== Plekhg3 (Pleckstrin homology domain-containing family G member 3) in Mus musculus ==

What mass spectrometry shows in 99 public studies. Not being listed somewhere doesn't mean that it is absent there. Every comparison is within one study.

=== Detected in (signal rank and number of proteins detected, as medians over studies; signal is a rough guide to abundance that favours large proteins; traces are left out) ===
  small cell lung cancer cells	no. 1700 of 5700 (1 study)
  colon epithelial cells	no. 2100 of 6800 (3 studies, 2000 to 2600)
  quadriceps muscle	no. 1500 of 3100 (1 study)
  kidney medullary cells	no. 2000 of 4200 (1 study)
  podocytes	no. 2600 of 7400 (1 study)
  lung adenocarcinoma cells	no. 2300 of 5500 (1 study)
  kidney tubules	no. 2500 of 6100 (2 studies, 2400 to 2500)
  MH22a cells	no. 2500 of 6300 (1 study)
  mammary tumor cells	no. 1800 of 2700 (1 study)
  aortic root	no. 1700 of 2400 (1 study)
  hepatoma cells	no. 3200 of 8600 (1 study)
  LM3 cells	no. 2600 of 5800 (1 study)
  MIN6 cells	no. 3300 of 8300 (1 study)
  mIMCD-3 cells	no. 2700 of 5100 (2 studies, 2500 to 3000)
  bone marrow-derived macrophages	no. 3200 of 7000 (2 studies, 2800 to 3600)
  GT1-7 cells	no. 2500 of 4200 (1 study)
  pancreatic cancer cells	no. 3300 of 7100 (1 study)
  glomerulus	no. 3300 of 7200 (2 studies, 2700 to 3900)
  iKras PDAC cells	no. 2800 of 5100 (1 study)
  intestinal organoids	no. 2700 of 4600 (1 study)
  bone marrow neutrophils	no. 2600 of 4200 (1 study)
  intestinal crypts	no. 2600 of 4100 (1 study)
  E0771 cells	no. 3200 of 6000 (1 study)
  kidney	no. 3200 of 5900 (12 studies, middle half 2600 to 3500)
  mast cells	no. 3400 of 6600 (1 study)
  colon epithelium (Mus musculus with Citrobacter rodentium)	no. 3300 of 6300 (1 study)
  ML-1 cells	no. 3500 of 7000 (1 study)
  MutuDC cells	no. 3400 of 6400 (1 study)
  cortical GFP-negative cells	no. 3000 of 4700 (1 study)
  late 2-cell embryo	no. 3200 of 5200 (2 studies, 3000 to 3400)
  liver	no. 3600 of 6500 (12 studies, middle half 3400 to 4700)
  hepatocytes	no. 3900 of 7700 (2 studies, 2600 to 5300)
  pancreatic cancer organoids	no. 3300 of 5100 (1 study)
  embryonic fibroblasts	no. 3800 of 6700 (5 studies, 2200 to 4500)
  embryonic stem cells	no. 4000 of 6800 (5 studies, 1600 to 5000)
  bone marrow inflammatory monocytes	no. 4000 of 6700 (1 study)
  thoracic aorta	no. 4400 of 7900 (1 study)
  intestinal epithelial cells	no. 4200 of 7300 (1 study)
  Hepa 1-6 cells	no. 4500 of 7800 (1 study)
  blood myeloid cells	no. 4000 of 6000 (1 study)
  CD8+ T cells	no. 4500 of 7700 (1 study)
  posterior presomitic mesoderm	no. 4500 of 7400 (1 study)
  NIH-3T3 cells	no. 4400 of 6800 (1 study)
  spinal cord macrophages	no. 4900 of 8400 (1 study)
  anterior presomitic mesoderm	no. 5000 of 7800 (1 study)
  brain	no. 5900 of 11000 (1 study)
  IMG microglial cells	no. 5200 of 8100 (1 study)
  fibroblasts	no. 5200 of 7900 (1 study)
  glomeruli	no. 5900 of 9700 (1 study)
  somites	no. 5400 of 7800 (1 study)

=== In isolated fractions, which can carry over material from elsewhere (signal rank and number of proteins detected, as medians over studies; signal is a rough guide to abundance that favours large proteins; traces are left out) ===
  kidney, nuclear extract	no. 2000 of 7200 (1 study)

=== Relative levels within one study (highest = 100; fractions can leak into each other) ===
  kidney 100, liver 51, brain 34
  kidney 100, liver 27, small intestine 25, bone marrow 24, down to stomach 16
  fractions of 4T1 cells: blebbisomes 100, large extracellular vesicles 46, motile vesicles 39, 2800 g pellet 19, down to small extracellular vesicles 10

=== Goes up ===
  Lrrc58 siRNA A vs scramble siRNA — primary hepatocytes isolated from mouse liver, cultured — 1.7x (n=5)
  Lrrc58 siRNA B vs scramble siRNA — primary hepatocytes isolated from mouse liver, cultured — 1.4x (n=5)
  day 4 neutrophils vs day 0 progenitors, control cells — neutrophils differentiated from mouse Hoxb8 cells for 4 days vs mouse Hoxb8 cell-derived progenitors, before differentiation — quantified only in d4 control (n=3)
  Fbxw7 knockout vs wild type — mouse mIMCD3 inner medullary collecting duct cells — 1.7x (n=6)

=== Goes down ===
  wild-type C. rodentium-attached cells (6 dpi) vs uninfected — EpCAM+ colonic epithelial cells sorted from distal colon of C57BL/6 mice — 1.9x (n=3)
  CRM12 C. rodentium-attached cells (6 dpi) vs uninfected — EpCAM+ colonic epithelial cells sorted from distal colon of C57BL/6 mice — 1.8x (n=3)
  ZNG1 mutant vs wild type, both with Beng50 — cultured mouse cells with mutant ZNG1 vs cultured mouse cells with wild-type ZNG1 — 1.7x (n=4)
  24 h of epiblast-like cell induction vs untreated — mouse embryonic stem cells (E14TG2a) differentiated towards epiblast-like cells — 1.7x (n=4)
  48 h of epiblast-like cell induction vs untreated — mouse embryonic stem cells (E14TG2a) differentiated towards epiblast-like cells — 1.6x (n=4)
  72 h of epiblast-like cell induction vs untreated — mouse embryonic stem cells (E14TG2a) differentiated towards epiblast-like cells — 2.1x (n=4)
  Kdm5b knockout pool vs wild type, both with LPS for 24 h — immortalized adult-derived mouse microglial (IMG) cells — 1.9x (n=3)
  differentiated enterocyte-like state (Wnt inhibition with IWP-2) vs crypt-like state (Wnt stimulation with CHIR99021) — mini-gut organoids grown from mouse Lgr5+ intestinal stem cells in Matrigel — 5.6x (n=3)
  differentiated (Wnt inhibition, IWP-2) vs crypt-like (Wnt stimulation, CHIR99021) — mini-gut organoids grown in Matrigel from mouse Lgr5+ intestinal stem cells — 5.6x (n=3)
  IL-4 and IL-33 vs untreated — cultured primary mouse mast cells — 1.7x (n=4)
  IgE, IL-4 and IL-33 vs untreated — cultured primary mouse mast cells — 1.9x (n=4)
  4F mini-oocytes (day 21) vs in vivo fully grown oocytes — oocyte-like cells (mini-oocytes) induced in culture from mouse embryonic stem cells vs fully grown oocytes collected from ovaries of mice — 2.9x (n=3)
  8F mini-oocytes (day 21) vs in vivo fully grown oocytes — oocyte-like cells (mini-oocytes) induced in culture from mouse embryonic stem cells vs fully grown oocytes collected from ovaries of mice — 4.4x (n=3)
  CpG vs mock — MutuDC dendritic cell line from mouse — 2.7x (n=3)

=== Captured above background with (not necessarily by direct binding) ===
  BirA*-palladin proximity labelling vs BirA* control — streptavidin pull-downs of biotinylated proteins from mouse im-PSC-C2 pancreatic fibroblasts — quantified only in Palladin bait (n=3)

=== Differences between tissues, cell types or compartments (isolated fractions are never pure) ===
  kidney vs brain — Mus musculus — 2.9x higher (n=2)
  kidney vs liver, ZT4 — Mus musculus nuclear extract — 4.1x higher (n=3)
  kidney vs liver, ZT7 — Mus musculus nuclear extract — 5.5x higher (n=3)
  kidney vs liver, ZT10 — Mus musculus nuclear extract — 4x higher (n=3)
  liver vs brain — Mus musculus — 1.5x higher (n=2)

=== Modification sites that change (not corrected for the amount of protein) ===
  S1129 phosphorylation (Q4VAC9): insulin (100 nM, 10 min) vs no insulin, in control cells — mouse 3T3-L1 adipocytes differentiated in culture — 11x higher (n=6)
  S1129 phosphorylation (Q4VAC9): insulin (100 nM, 10 min) vs no insulin, in dexamethasone-treated cells — mouse 3T3-L1 adipocytes differentiated in culture — 13x higher (n=4)
  S1129 phosphorylation (Q4VAC9): insulin (100 nM, 10 min) vs no insulin, in TNF-treated cells — mouse 3T3-L1 adipocytes differentiated in culture — 4.6x higher (n=4)
  S1129 phosphorylation (Q4VAC9): insulin (100 nM, 10 min) vs no insulin, in MPQ-treated cells — mouse 3T3-L1 adipocytes differentiated in culture — 11x higher (n=4); this study has 4 more such comparisons
  S1129 phosphorylation (Q4VAC9): quizartinib (1.5 h) vs untreated — mouse Ba/F3 cells expressing FLT3-ITD with the insertion in the juxtamembrane domain — 2.4x lower (n=4)
  S1129 phosphorylation (Q4VAC9): quizartinib (24 h) vs untreated — mouse Ba/F3 cells expressing FLT3-ITD with the insertion in the juxtamembrane domain — 3.9x lower (n=4)
  S1129 phosphorylation (Q4VAC9): HBSS starvation (1 h) vs fed DMEM, in ULK1-re-expressing cells — ULK1/ULK2 double knockout mouse embryonic fibroblasts — 1.9x lower (n=5)
  S1129 phosphorylation (Q4VAC9): 4OHT induction of cRAF-ErT2 (2 h) vs non-induced, both with DMSO — Erk1-knockout, Erk2-null mouse embryonic stem cells expressing analogue-sensitive Erk2 Q103A and inducible cRAF-ErT2 — 1.6x higher (n=3)
  S1129 phosphorylation (Q4VAC9): pilocarpine-induced status epilepticus vs mock treatment, both 4 h after, diazepam given to both — hippocampus of adult male C57BL/6N mice — 1.3x higher (n=4)
  S1134 phosphorylation (Q4VAC9): 4OHT induction of cRAF-ErT2 (2 h) vs non-induced, both with DMSO — Erk1-knockout, Erk2-null mouse embryonic stem cells expressing analogue-sensitive Erk2 Q103A and inducible cRAF-ErT2 — 1.7x higher (n=3)
  S1136 phosphorylation (Q4VAC9): insulin (100 nM, 10 min) vs no insulin, in control cells — mouse 3T3-L1 adipocytes differentiated in culture — 36x higher (n=6)
  S1136 phosphorylation (Q4VAC9): insulin (100 nM, 10 min) vs no insulin, in dexamethasone-treated cells — mouse 3T3-L1 adipocytes differentiated in culture — 35x higher (n=4)
  S1136 phosphorylation (Q4VAC9): insulin (100 nM, 10 min) vs no insulin, in TNF-treated cells — mouse 3T3-L1 adipocytes differentiated in culture — 19x higher (n=4)
  S1136 phosphorylation (Q4VAC9): insulin (100 nM, 10 min) vs no insulin, in MPQ-treated cells — mouse 3T3-L1 adipocytes differentiated in culture — 23x higher (n=4); this study has 3 more such comparisons
  S1136 phosphorylation (Q4VAC9): JAK2 V617F vs wild-type JAK2, both untreated — mouse Ba/F3 pro-B cells expressing JAK2 — 1.7x higher (n=4)
  S1136 phosphorylation (Q4VAC9): EPO vs untreated, wild-type JAK2 — mouse Ba/F3 pro-B cells expressing JAK2 — 3.8x higher (n=4)
  S1136 phosphorylation (Q4VAC9): ruxolitinib and EPO vs EPO alone, wild-type JAK2 — mouse Ba/F3 pro-B cells expressing JAK2 — 9.1x lower (n=4)
  S1136 phosphorylation (Q4VAC9): quizartinib (1.5 h) vs untreated — mouse Ba/F3 cells expressing FLT3-ITD with the insertion in the juxtamembrane domain — 9x lower (n=4)
  S1136 phosphorylation (Q4VAC9): quizartinib (24 h) vs untreated — mouse Ba/F3 cells expressing FLT3-ITD with the insertion in the juxtamembrane domain — 8.3x lower (n=4)
  S1136 phosphorylation (Q4VAC9): quizartinib (1.5 h) vs untreated — mouse Ba/F3 cells expressing FLT3-ITD with the insertion in the tyrosine kinase domain — 5.6x lower (n=4)
  S1136 phosphorylation (Q4VAC9): quizartinib (24 h) vs untreated — mouse Ba/F3 cells expressing FLT3-ITD with the insertion in the tyrosine kinase domain — 6.8x lower (n=4)
  S1136 phosphorylation (Q4VAC9): HBSS starvation (1 h) vs fed DMEM, in ULK1-re-expressing cells — ULK1/ULK2 double knockout mouse embryonic fibroblasts — 2.4x lower (n=5)
  S1136 phosphorylation (Q4VAC9): 5 min of epiblast-like cell induction vs untreated — mouse embryonic stem cells (E14TG2a) differentiated towards epiblast-like cells — 18x higher (n=4)
  S1136 phosphorylation (Q4VAC9): 30 min of epiblast-like cell induction vs untreated — mouse embryonic stem cells (E14TG2a) differentiated towards epiblast-like cells — 18x higher (n=4)
  S1136 phosphorylation (Q4VAC9): 1 h of epiblast-like cell induction vs untreated — mouse embryonic stem cells (E14TG2a) differentiated towards epiblast-like cells — 17x higher (n=4)
  S1136 phosphorylation (Q4VAC9): 4OHT induction of cRAF-ErT2 (2 h) vs non-induced, both with DMSO — Erk1-knockout, Erk2-null mouse embryonic stem cells expressing analogue-sensitive Erk2 Q103A and inducible cRAF-ErT2 — 1.9x higher (n=3)
  S1136 phosphorylation (Q4VAC9): BVD-523 vs no inhibitor, wild-type Erk1, day 3 — mouse NIH3T3 cell clones stably expressing human Erk1 — 7.4x lower (n=3)
  S1136 and/or S1141 phosphorylation (Q4VAC9): BCNU and auranofin (2 h) vs untreated, both stimulated with insulin — 3T3-L1 adipocytes differentiated in culture from fibroblasts — 1.9x higher (n=4)
  S1136 and/or S1141 phosphorylation (Q4VAC9): insulin stimulation vs no insulin, both untreated — 3T3-L1 adipocytes differentiated in culture from fibroblasts — quantified only in control insulin (n=4)
  S1138 phosphorylation (Q4VAC9): insulin (100 nM, 10 min) vs no insulin, in control cells — mouse 3T3-L1 adipocytes differentiated in culture — 14x higher (n=6)
  S1138 phosphorylation (Q4VAC9): insulin (100 nM, 10 min) vs no insulin, in dexamethasone-treated cells — mouse 3T3-L1 adipocytes differentiated in culture — 11x higher (n=4)
  S1138 phosphorylation (Q4VAC9): insulin (100 nM, 10 min) vs no insulin, in TNF-treated cells — mouse 3T3-L1 adipocytes differentiated in culture — 5.3x higher (n=4)
  S1138 phosphorylation (Q4VAC9): insulin (100 nM, 10 min) vs no insulin, in MPQ-treated cells — mouse 3T3-L1 adipocytes differentiated in culture — 36x higher (n=4)
  S1138 phosphorylation (Q4VAC9): chronic insulin vs untreated, both insulin-stimulated — mouse 3T3-L1 adipocytes differentiated in culture — 3.8x lower (n=4)
  S1141 phosphorylation (Q4VAC9): insulin (100 nM, 10 min) vs no insulin, in control cells — mouse 3T3-L1 adipocytes differentiated in culture — 18x higher (n=6)
  S1141 phosphorylation (Q4VAC9): insulin (100 nM, 10 min) vs no insulin, in chronic insulin-treated cells — mouse 3T3-L1 adipocytes differentiated in culture — 4x higher (n=4)
  S1141 phosphorylation (Q4VAC9): insulin (100 nM, 10 min) vs no insulin, in dexamethasone-treated cells — mouse 3T3-L1 adipocytes differentiated in culture — 24x higher (n=4)
  S1141 phosphorylation (Q4VAC9): insulin (100 nM, 10 min) vs no insulin, in TNF-treated cells — mouse 3T3-L1 adipocytes differentiated in culture — 10x higher (n=4); this study has 3 more such comparisons
  S1141 phosphorylation (Q4VAC9): EPO vs untreated, wild-type JAK2 — mouse Ba/F3 pro-B cells expressing JAK2 — 3.6x higher (n=4)
  S1141 phosphorylation (Q4VAC9): ruxolitinib and EPO vs EPO alone, wild-type JAK2 — mouse Ba/F3 pro-B cells expressing JAK2 — 9.7x lower (n=4)
  S1141 phosphorylation (Q4VAC9): quizartinib (1.5 h) vs untreated — mouse Ba/F3 cells expressing FLT3-ITD with the insertion in the juxtamembrane domain — 7.1x lower (n=4)
  S1141 phosphorylation (Q4VAC9): quizartinib (24 h) vs untreated — mouse Ba/F3 cells expressing FLT3-ITD with the insertion in the juxtamembrane domain — 5.8x lower (n=4)
  S1141 phosphorylation (Q4VAC9): quizartinib (1.5 h) vs untreated — mouse Ba/F3 cells expressing FLT3-ITD with the insertion in the tyrosine kinase domain — 5.5x lower (n=4)
  S1141 phosphorylation (Q4VAC9): quizartinib (24 h) vs untreated — mouse Ba/F3 cells expressing FLT3-ITD with the insertion in the tyrosine kinase domain — 7.4x lower (n=4)
  S1141 phosphorylation (Q4VAC9): 5 min of epiblast-like cell induction vs untreated — mouse embryonic stem cells (E14TG2a) differentiated towards epiblast-like cells — 18x higher (n=4)
  S1141 phosphorylation (Q4VAC9): 30 min of epiblast-like cell induction vs untreated — mouse embryonic stem cells (E14TG2a) differentiated towards epiblast-like cells — 18x higher (n=4)
  S1141 phosphorylation (Q4VAC9): 1 h of epiblast-like cell induction vs untreated — mouse embryonic stem cells (E14TG2a) differentiated towards epiblast-like cells — 17x higher (n=4)
  S1141 phosphorylation (Q4VAC9): 4OHT induction of cRAF-ErT2 (2 h) vs non-induced, both with DMSO — Erk1-knockout, Erk2-null mouse embryonic stem cells expressing analogue-sensitive Erk2 Q103A and inducible cRAF-ErT2 — 1.7x higher (n=3)
  S1141 phosphorylation (UID116186): 1 Gy X-rays vs unirradiated, 5 min after irradiation — mouse IB10 embryonic stem cells — 2.3x lower (n=6)
  S1141 phosphorylation (Q4VAC9): day 3 vs day 1 after plating, Erk1 R84H — mouse NIH3T3 cell clones stably expressing human Erk1 — 3.1x higher (n=3)
  S1141 phosphorylation (Q4VAC9): BVD-523 vs no inhibitor, wild-type Erk1, day 3 — mouse NIH3T3 cell clones stably expressing human Erk1 — 2.4x lower (n=3)
  S1151 phosphorylation (Q4VAC9): Fgfr2 lacking exon 18 overexpression vs GFP — mouse NMuMG mammary epithelial cells stably expressing the indicated construct — 1.9x higher (n=4)
  S1151 phosphorylation (Q4VAC9): Fgfr2 lacking exon 18 vs full-length Fgfr2 — mouse NMuMG mammary epithelial cells stably expressing the indicated construct — 2.1x higher (n=4)
  S1152 phosphorylation (Q4VAC9): 30 min of epiblast-like cell induction vs untreated — mouse embryonic stem cells (E14TG2a) differentiated towards epiblast-like cells — quantified only in 30 min (n=4)
  S1152 phosphorylation (Q4VAC9): Fgfr2 lacking exon 18 overexpression vs GFP — mouse NMuMG mammary epithelial cells stably expressing the indicated construct — 1.8x higher (n=4)
  S1152 phosphorylation (Q4VAC9): Fgfr2 lacking exon 18 vs full-length Fgfr2 — mouse NMuMG mammary epithelial cells stably expressing the indicated construct — 2.1x higher (n=4)
  S1155 and/or S1158 phosphorylation (Q4VAC9): 5 min of epiblast-like cell induction vs untreated — mouse embryonic stem cells (E14TG2a) differentiated towards epiblast-like cells — 6.4x higher (n=4)
  S1155 and/or S1158 phosphorylation (Q4VAC9): 30 min of epiblast-like cell induction vs untreated — mouse embryonic stem cells (E14TG2a) differentiated towards epiblast-like cells — 7.3x higher (n=4)
  S1155 and/or S1158 phosphorylation (Q4VAC9): 1 h of epiblast-like cell induction vs untreated — mouse embryonic stem cells (E14TG2a) differentiated towards epiblast-like cells — 9.6x higher (n=4)
  S1155 and/or S1158 phosphorylation (Q4VAC9): 4OHT induction of cRAF-ErT2 (2 h) vs non-induced, both with DMSO — Erk1-knockout, Erk2-null mouse embryonic stem cells expressing analogue-sensitive Erk2 Q103A and inducible cRAF-ErT2 — 1.6x higher (n=3)
  S12 phosphorylation (Q4VAC9): Ybx1 shRNA knockdown vs non-targeting shRNA — mouse Ba/F3 pro-B cells expressing JAK2 V617F — quantified only in shNT control (n=4)
  S1291 phosphorylation (Q4VAC9): insulin stimulation vs no insulin, both untreated — 3T3-L1 adipocytes differentiated in culture from fibroblasts — 3.1x higher (n=4)
  S1291 phosphorylation (Q4VAC9): insulin (100 nM, 10 min) vs no insulin, in control cells — mouse 3T3-L1 adipocytes differentiated in culture — 3.1x higher (n=6)
  S1291 phosphorylation (Q4VAC9): insulin (100 nM, 10 min) vs no insulin, in dexamethasone-treated cells — mouse 3T3-L1 adipocytes differentiated in culture — 3.4x higher (n=4)
  S1291 phosphorylation (Q4VAC9): insulin (100 nM, 10 min) vs no insulin, in TNF-treated cells — mouse 3T3-L1 adipocytes differentiated in culture — 1.7x higher (n=4)
  S1291 phosphorylation (Q4VAC9): insulin (100 nM, 10 min) vs no insulin, in MPQ-treated cells — mouse 3T3-L1 adipocytes differentiated in culture — 4.3x higher (n=4); this study has 4 more such comparisons
  S1291 phosphorylation (Q4VAC9): JAK2 V617F vs wild-type JAK2, both untreated — mouse Ba/F3 pro-B cells expressing JAK2 — 2.5x lower (n=4)
  S1291 phosphorylation (Q4VAC9): ruxolitinib and EPO vs EPO alone, wild-type JAK2 — mouse Ba/F3 pro-B cells expressing JAK2 — 2.3x lower (n=4)
  S1291 phosphorylation (Q4VAC9): quizartinib (24 h) vs untreated — mouse Ba/F3 cells expressing FLT3-ITD with the insertion in the juxtamembrane domain — 2.9x lower (n=4)
  S1291 phosphorylation (Q4VAC9): 72 h of epiblast-like cell induction vs untreated — mouse embryonic stem cells (E14TG2a) differentiated towards epiblast-like cells — 2.6x lower (n=4)
  S1291 phosphorylation (Q4VAC9): Fgfr2 lacking exon 18 overexpression vs GFP — mouse NMuMG mammary epithelial cells stably expressing the indicated construct — 1.9x higher (n=4)
  S1291 phosphorylation (Q4VAC9): Fgfr2 lacking exon 18 vs full-length Fgfr2 — mouse NMuMG mammary epithelial cells stably expressing the indicated construct — 1.7x higher (n=4)
  S433 phosphorylation (Q4VAC9): Fgfr2 lacking exon 18 overexpression vs GFP — mouse NMuMG mammary epithelial cells stably expressing the indicated construct — 1.9x higher (n=4)
  S502 phosphorylation (Q4VAC9): insulin (100 nM, 10 min) vs no insulin, in dexamethasone-treated cells — mouse 3T3-L1 adipocytes differentiated in culture — 1.9x lower (n=4)
  S502 phosphorylation (Q4VAC9): chronic insulin vs untreated, both insulin-stimulated — mouse 3T3-L1 adipocytes differentiated in culture — 1.8x lower (n=4)
  S502 phosphorylation (Q4VAC9): antimycin A vs untreated, both insulin-stimulated — mouse 3T3-L1 adipocytes differentiated in culture — 1.7x higher (n=4)
  S502 phosphorylation (Q4VAC9): HBSS starvation (1 h) vs fed DMEM, in ULK1-re-expressing cells — ULK1/ULK2 double knockout mouse embryonic fibroblasts — 1.8x higher (n=5)
  S502 phosphorylation (Q4VAC9): 30 min of epiblast-like cell induction vs untreated — mouse embryonic stem cells (E14TG2a) differentiated towards epiblast-like cells — 13x lower (n=4)
  S550 phosphorylation (Q4VAC9): JAK2 V617F vs wild-type JAK2, both untreated — mouse Ba/F3 pro-B cells expressing JAK2 — quantified only in WT untreated (n=4)
  S550 phosphorylation (Q4VAC9): quizartinib (24 h) vs untreated — mouse Ba/F3 cells expressing FLT3-ITD with the insertion in the juxtamembrane domain — 1.8x lower (n=4)
  S550 phosphorylation (Q4VAC9): quizartinib (24 h) vs untreated — mouse Ba/F3 cells expressing FLT3-ITD with the insertion in the tyrosine kinase domain — 2.4x lower (n=4)
  S550 phosphorylation (Q4VAC9): 72 h of epiblast-like cell induction vs untreated — mouse embryonic stem cells (E14TG2a) differentiated towards epiblast-like cells — quantified only in 0 min (n=4)
  S603 phosphorylation (Q4VAC9): 4OHT induction of cRAF-ErT2 (2 h) vs non-induced, both with DMSO — Erk1-knockout, Erk2-null mouse embryonic stem cells expressing analogue-sensitive Erk2 Q103A and inducible cRAF-ErT2 — 5.8x higher (n=3)
  S603 phosphorylation (Q4VAC9): 1-NM-PP1 vs DMSO pretreatment, both with 4OHT induction — Erk1-knockout, Erk2-null mouse embryonic stem cells expressing analogue-sensitive Erk2 Q103A and inducible cRAF-ErT2 — 4.2x lower (n=3)
  S606 phosphorylation (Q4VAC9): 4OHT induction of cRAF-ErT2 (2 h) vs non-induced, both with DMSO — Erk1-knockout, Erk2-null mouse embryonic stem cells expressing analogue-sensitive Erk2 Q103A and inducible cRAF-ErT2 — 2.3x higher (n=3)
  S606 phosphorylation (Q4VAC9): 1-NM-PP1 vs DMSO pretreatment, both with 4OHT induction — Erk1-knockout, Erk2-null mouse embryonic stem cells expressing analogue-sensitive Erk2 Q103A and inducible cRAF-ErT2 — 2.2x lower (n=3)
  S736 phosphorylation (Q4VAC9): Ybx1 shRNA knockdown vs non-targeting shRNA — mouse Ba/F3 pro-B cells expressing JAK2 V617F — 1.6x higher (n=4)
  S736 and/or S737 phosphorylation (Q4VAC9): JAK2 V617F vs wild-type JAK2, both untreated — mouse Ba/F3 pro-B cells expressing JAK2 — quantified only in WT untreated (n=4)
  S736 and/or S737 phosphorylation (Q4VAC9): 450 mOsm/l medium vs 350 mOsm/l control, both at 37 °C — quiescent primary lung fibroblasts from mice, grown to confluence in culture — 1.6x higher (n=2)
  S746 and/or T750 phosphorylation (Q4VAC9): ruxolitinib and EPO vs EPO alone, wild-type JAK2 — mouse Ba/F3 pro-B cells expressing JAK2 — quantified only in WT RUX+EPO (n=4)
  S759 phosphorylation (Q4VAC9): JAK2 V617F vs wild-type JAK2, both untreated — mouse Ba/F3 pro-B cells expressing JAK2 — 3x lower (n=4)
  S759 phosphorylation (Q4VAC9): MEK inhibitor vs DMSO — mouse Ba/F3 pro-B cells expressing JAK2 V617F — 4.4x higher (n=4)
  S759 phosphorylation (Q4VAC9): 72 h of epiblast-like cell induction vs untreated — mouse embryonic stem cells (E14TG2a) differentiated towards epiblast-like cells — 2.9x lower (n=4)
  S76 phosphorylation (Q4VAC9): insulin stimulation vs no insulin, both untreated — 3T3-L1 adipocytes differentiated in culture from fibroblasts — 2.1x higher (n=4)
  S76 phosphorylation (Q4VAC9): insulin (100 nM, 10 min) vs no insulin, in dexamethasone-treated cells — mouse 3T3-L1 adipocytes differentiated in culture — 7x higher (n=4)
  S76 phosphorylation (Q4VAC9): insulin (100 nM, 10 min) vs no insulin, in TNF-treated cells — mouse 3T3-L1 adipocytes differentiated in culture — 3.2x higher (n=4)
  S76 phosphorylation (Q4VAC9): insulin (100 nM, 10 min) vs no insulin, in antimycin A-treated cells — mouse 3T3-L1 adipocytes differentiated in culture — 3.1x higher (n=4)
  S76 phosphorylation (Q4VAC9): chronic insulin vs untreated, both insulin-stimulated — mouse 3T3-L1 adipocytes differentiated in culture — 2.7x lower (n=4); this study has 2 more such comparisons
  S76 phosphorylation (Q4VAC9): quizartinib (24 h) vs untreated — mouse Ba/F3 cells expressing FLT3-ITD with the insertion in the juxtamembrane domain — 1.7x lower (n=4)
  S76 phosphorylation (Q4VAC9): 4OHT induction of cRAF-ErT2 (2 h) vs non-induced, both with DMSO — Erk1-knockout, Erk2-null mouse embryonic stem cells expressing analogue-sensitive Erk2 Q103A and inducible cRAF-ErT2 — 1.6x higher (n=3)
  S76 phosphorylation (Q4VAC9): day 3 vs day 1 after plating, Erk1 R84H — mouse NIH3T3 cell clones stably expressing human Erk1 — 3x lower (n=3)
  S76 phosphorylation (Q4VAC9): Fgfr2 lacking exon 18 overexpression vs GFP — mouse NMuMG mammary epithelial cells stably expressing the indicated construct — 2.4x higher (n=4)
  S76 phosphorylation (Q4VAC9): Fgfr2 lacking exon 18 vs full-length Fgfr2 — mouse NMuMG mammary epithelial cells stably expressing the indicated construct — 1.9x higher (n=4)
  S762 phosphorylation (Q4VAC9): JAK2 V617F vs wild-type JAK2, both untreated — mouse Ba/F3 pro-B cells expressing JAK2 — 3x lower (n=4)
  S762 phosphorylation (Q4VAC9): MEK inhibitor vs DMSO — mouse Ba/F3 pro-B cells expressing JAK2 V617F — 4.8x higher (n=4)
  S762 phosphorylation (Q4VAC9): 72 h of epiblast-like cell induction vs untreated — mouse embryonic stem cells (E14TG2a) differentiated towards epiblast-like cells — 2.8x lower (n=4)
  S766 phosphorylation (Q4VAC9): JAK2 V617F vs wild-type JAK2, both untreated — mouse Ba/F3 pro-B cells expressing JAK2 — quantified only in WT untreated (n=4)
  S766 phosphorylation (Q4VAC9): EPO vs untreated, wild-type JAK2 — mouse Ba/F3 pro-B cells expressing JAK2 — 2.1x lower (n=4)
  S766 phosphorylation (Q4VAC9): ruxolitinib and EPO vs EPO alone, wild-type JAK2 — mouse Ba/F3 pro-B cells expressing JAK2 — 3.3x higher (n=4)
  S766 phosphorylation (Q4VAC9): 72 h of epiblast-like cell induction vs untreated — mouse embryonic stem cells (E14TG2a) differentiated towards epiblast-like cells — 2.6x lower (n=4)
  S862 phosphorylation (Q4VAC9): 450 mOsm/l medium vs 350 mOsm/l control, both at 37 °C — quiescent primary lung fibroblasts from mice, grown to confluence in culture — 1.7x higher (n=2)
  S904 phosphorylation (Q4VAC9): HBSS starvation (1 h) vs fed DMEM, in ULK1-re-expressing cells — ULK1/ULK2 double knockout mouse embryonic fibroblasts — 2x lower (n=5)
  T1128 phosphorylation (Q4VAC9): 72 h of epiblast-like cell induction vs untreated — mouse embryonic stem cells (E14TG2a) differentiated towards epiblast-like cells — 6.5x higher (n=4)
  T1128 phosphorylation (Q4VAC9): BVD-523 vs no inhibitor, wild-type Erk1, day 3 — mouse NIH3T3 cell clones stably expressing human Erk1 — 3.3x lower (n=3)